# Mus musculus Nr2f1 COUP transcription factor 1

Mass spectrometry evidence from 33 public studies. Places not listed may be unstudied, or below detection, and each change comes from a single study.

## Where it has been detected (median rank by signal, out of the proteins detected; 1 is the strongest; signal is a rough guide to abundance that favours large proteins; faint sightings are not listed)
embryonic cerebral cortex [rank 1400 of 6200 (2 studies, 790 to 2100)]
neocortex [rank 1700 of 5100 (1 study)]
spinal cord stem cell cultures [rank 2200 of 7700 (1 study)]
head [rank 2000 of 5800 (1 study)]
cortical neurons (Mus musculus with West Nile virus) [rank 2000 of 4800 (1 study)]
cortical cultures (Mus musculus with Human alphaherpesvirus 1) [rank 2000 of 4100 (1 study)]
neural progenitor cells [rank 2100 of 4300 (2 studies, 1400 to 2900)]
primary neurons [rank 3200 of 9200 (1 study)]
cortical neurons [rank 2500 of 5800 (6 studies, 1500 to 4300)]
hippocampal neurons [rank 3100 of 8000 (1 study)]
cortical cultures [rank 2400 of 4200 (1 study)]
colon [rank 4100 of 8800 (1 study)]
cerebral cortex [rank 4200 of 8600 (1 study)]
forebrain excitatory neurons [rank 3100 of 4700 (1 study)]
hippocampus [rank 4300 of 7500 (4 studies, 2800 to 5300)]
prefrontal cortex [rank 4100 of 6200 (1 study)]
hippocampal graft (Homo sapiens with Mus musculus) [rank 4600 of 7600 (1 study)]
kidney [rank 5600 of 11000 (1 study)]
brain [rank 5400 of 9400 (3 studies, 5300 to 6000)]
liver [rank 6800 of 11000 (1 study)]

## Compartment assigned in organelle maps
nucleus, including nuclear pore complex [cortical neurons]

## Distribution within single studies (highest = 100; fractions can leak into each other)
fractions of neural stem cells: nucleus 100, whole 33, cytosol 8

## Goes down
brain of C57BL/6J mice | 4 weeks vs 1 week of age | 3.7x (n=9)

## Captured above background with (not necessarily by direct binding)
ovaries of adult mice, chromatin pull-downs | Foxl2 ChIP-SICAP vs no-antibody control | quantified only in Foxl2 ChIP (n=2)

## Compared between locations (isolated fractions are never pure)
Mus musculus | brain capillary fraction vs whole brain lysate | 3.3x higher (n=4)
Mus musculus | mesangial cells vs endothelial cells | quantified only in mesangial (n=5)
mouse neural stem cells | nucleus vs whole cell input | 3x higher (n=4)
mouse neural stem cells | nucleus vs cytosol | 12x higher (n=4)